Title: CD300A CMRF35-like molecule 8, Homo sapiens

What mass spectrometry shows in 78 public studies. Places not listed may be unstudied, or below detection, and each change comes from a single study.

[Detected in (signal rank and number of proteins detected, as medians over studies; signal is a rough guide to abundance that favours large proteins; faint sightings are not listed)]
* urine: no. 230 of 1100 (9 studies, middle half 200 to 250)
* NT2-D1 cells: no. 1200 of 4800 (1 study)
* microglia: no. 1700 of 7200 (1 study)
* monocyte-derived macrophages: no. 1600 of 5800 (4 studies, 1300 to 4400)
* neutrophils: no. 1200 of 3100 (4 studies, 1000 to 1500)
* iPSC-derived macrophages: no. 1700 of 5300 (3 studies, 1600 to 2100)
* Kasumi-1 cells: no. 1300 of 3000 (1 study)
* CD8+ CAR-T cells: no. 2000 of 6400 (1 study)
* monocytes: no. 1600 of 3900 (1 study)
* iPSC-derived microglia: no. 2100 of 6500 (3 studies, 1100 to 4400)
* blood neutrophils: no. 1700 of 3900 (8 studies, middle half 1500 to 1900)
* THP-1 macrophages: no. 2000 of 5200 (2 studies, 1700 to 2300)
* SKM-1 cells: no. 2200 of 6000 (1 study)
* macrophages: no. 1800 of 3900 (1 study)
* THP-1 cells (Homo sapiens with Mycobacterium marinum): no. 1700 of 3100 (1 study)
* HMy2.C1R cells: no. 2700 of 7700 (1 study)
* PL-21 cells: no. 2400 of 5700 (1 study)
* MOLM-13 cells: no. 3000 of 7600 (2 studies, 1300 to 4600)
* MV4-11 cells: no. 2900 of 6700 (4 studies, 1100 to 5900)
* peripheral blood mononuclear cells: no. 2900 of 6300 (2 studies, 2500 to 3300)
* AML blasts: no. 2900 of 5800 (2 studies, 2500 to 3200)
* peripheral blood AML blasts: no. 2900 of 5500 (1 study)
* THP-1 cells: no. 3100 of 6100 (4 studies, 1600 to 4200)
* SET-2 cells: no. 3100 of 5900 (1 study)
* AML cells: no. 3100 of 6000 (1 study)
* T2 cells: no. 2800 of 4700 (1 study)
* peripheral blood leukemia cells: no. 3100 of 5500 (1 study)
* RPMI-8226 cells: no. 3300 of 6200 (2 studies, 3000 to 3600)
* intermediate monocytes: no. 2800 of 4100 (1 study)
* OCI-AML2 cells: no. 2900 of 4400 (2 studies, 1500 to 4200)
* skin-derived mast cells: no. 2800 of 4100 (1 study)
* NB4 cells: no. 3200 of 4900 (2 studies, 2500 to 3800)
* HL-60 cells: no. 3500 of 5700 (1 study)
* SD-1 cells: no. 3600 of 5700 (1 study)
* mobilized peripheral blood CD34+ cells: no. 4400 of 8300 (1 study)
* KG-1 cells: no. 3800 of 6000 (1 study)
* pancreatic tumor: no. 4400 of 7600 (1 study)
* OCI-AML5 cells: no. 3900 of 5900 (1 study)
* leukemic stem/progenitor cells: no. 4800 of 7800 (1 study)
* CD34+ hematopoietic stem/progenitor cells: no. 4800 of 7000 (1 study)
* KBM-7 cells: no. 5200 of 7500 (1 study)
* colorectal tumor: no. 6300 of 10000 (1 study)

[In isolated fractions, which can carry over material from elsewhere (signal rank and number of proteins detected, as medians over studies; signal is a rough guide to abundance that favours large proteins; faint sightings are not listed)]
* THP-1 cells, cell surface: no. 73 of 540 (1 study)
* monocytes, cell surface: no. 81 of 500 (1 study)
* EBV B lymphoblastoid cells, cell surface: no. 200 of 2700 (1 study)
* TOM-1 cells, cell surface: no. 210 of 2300 (1 study)
* CD14+ monocytes, cell surface: no. 120 of 500 (1 study)
* ARH-77 cells, cell surface: no. 300 of 2500 (1 study)
* RPMI 8226 cells, cell surface: no. 330 of 2900 (2 studies, 230 to 430)
* myeloma cell lines, cell surface: no. 200 of 850 (1 study)
* myeloma plasma cells, cell surface: no. 410 of 2000 (1 study)
* KOPN-8 cells, cell surface: no. 450 of 2100 (1 study)
* MM.1S cells, cell surface: no. 540 of 2900 (1 study)
* SEM cells, cell surface: no. 510 of 2400 (1 study)
* ascites, extracellular vesicles: no. 680 of 2900 (1 study)

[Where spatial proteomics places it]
* plasma membrane: THP-1 cells

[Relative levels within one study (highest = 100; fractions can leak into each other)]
* TOM-1 cells cell surface 100, EBV B lymphoblastoid cells cell surface 89, SEM cells cell surface 28, KOPN-8 cells cell surface 24, down to BV-173 cells cell surface 2
* MOLM-13 cells 100, SKM-1 cells 47, MV4-11 cells 40, PL-21 cells 38, down to KG-1a cells 7
* COG-LL-356h cells 100, CCRF-SB cells 73, MOLT-14 cells 62, HPB-ALL cells 50, down to Jurkat cells 5

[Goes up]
* TGS1 knockdown vs control shRNA [human acute myeloid leukaemia cells]: 4.3-fold (n=3)
* EBV infection (2 days) vs uninfected [primary B cells isolated from human peripheral blood and cultured]: 2.8-fold (n=3)
* EBV infection (4 days) vs uninfected [primary B cells isolated from human peripheral blood and cultured]: 5.9-fold (n=3)
* EBV infection (7 days) vs uninfected [primary B cells isolated from human peripheral blood and cultured]: 8.5-fold (n=3)
* EBV infection (14 days) vs uninfected [primary B cells isolated from human peripheral blood and cultured]: 9.9-fold (n=3)
* EBV infection (28 days) vs uninfected [primary B cells isolated from human peripheral blood and cultured]: 6.2-fold (n=3)
* 14 days on 2D polystyrene vs day 0 [CD34-positive hematopoietic stem cells from mobilized peripheral blood of healthy donors, expanded in vitro]: 2.8-fold (n=4)
* 14 days on 3D PDMS scaffolds vs day 0 [CD34-positive hematopoietic stem cells from mobilized peripheral blood of healthy donors, expanded in vitro]: 2.6-fold (n=4)
* ATRA (10 µM, 72 h) vs no ATRA, wild type [human HL-60 cells]: quantified only in WT 72 h ATRA (n=2)
* CAF-induced MDSC vs immature dendritic cells [monocyte-derived myeloid cells from healthy human blood donors]: quantified only in CAF-induced MDSC (n=3)

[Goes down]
* IFNγ plus LPS (48 h) vs untreated [macrophages differentiated from human induced pluripotent stem cells]: 3.1-fold (n=3)
* IFNγ plus LPS vs IL-4 (48 h) [macrophages differentiated from human induced pluripotent stem cells]: 2.9-fold (n=3)
* imatinib-resistant ImR vs parental K562, both drug-free [human K562 chronic myeloid leukemia cells and their imatinib-resistant derivative ImR]: 2.1-fold (n=4)
* M1 macrophages vs monocytes [monocyte-derived myeloid cells from healthy human blood donors vs monocytes from healthy human blood donors]: 1.8-fold (n=3)
* 100 nM crenolanib vs DMSO control [extracellular vesicles secreted by human MOLM-14 acute myeloid leukemia cells]: 1.5-fold (n=3)
* 10 nM crenolanib plus 50 nM HPI-1 vs DMSO control [extracellular vesicles secreted by human MOLM-14 acute myeloid leukemia cells]: 1.5-fold (n=3)
* PAR2 agonist AC 264613 (100 µM, 3 h) vs untreated [neutrophil extracellular traps released by human blood neutrophils]: 6.2-fold (n=3)
* CKD stage 3 vs healthy controls [urine of adult people]: 3.8-fold (n=6)
* CKD stage 5 vs healthy controls [urine of adult people]: 3.7-fold (n=6)

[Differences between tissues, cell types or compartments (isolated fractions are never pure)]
* membrane/organelle fraction vs cytosol, resting cells [Homo sapiens CD4+ T cells]: 2.9-fold higher (n=3)
* RS4;11 B-ALL cells vs EBV B lymphoblastoid cells [Homo sapiens cell surface]: 29-fold lower (n=3)

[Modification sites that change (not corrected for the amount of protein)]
* S260 phosphorylation (Q9UGN4): SCF (8 min) vs untreated [human skin-derived mast cells cultured from skin]: quantified only in SCF 8 min (n=3)
* S260 phosphorylation (Q9UGN4): SCF (30 min) vs untreated [human skin-derived mast cells cultured from skin]: quantified only in SCF 30 min (n=3)
* S260 phosphorylation (Q9UGN4): SCF (8 min) vs untreated [human skin-derived mast cells cultured from foreskin tissue]: quantified only in SCF 8 min (n=3)
* S260 phosphorylation (Q9UGN4): SCF (30 min) vs untreated [human skin-derived mast cells cultured from foreskin tissue]: quantified only in SCF 30 min (n=3)
* Y255 phosphorylation (Q9UGN4): imatinib-resistant ImR vs parental K562, both drug-free [human K562 chronic myeloid leukemia cells and their imatinib-resistant derivative ImR]: 4.1-fold lower (n=4)
* Y293 phosphorylation (Q9UGN4): imatinib-resistant ImR vs parental K562, both drug-free [human K562 chronic myeloid leukemia cells and their imatinib-resistant derivative ImR]: 7.7-fold lower (n=4)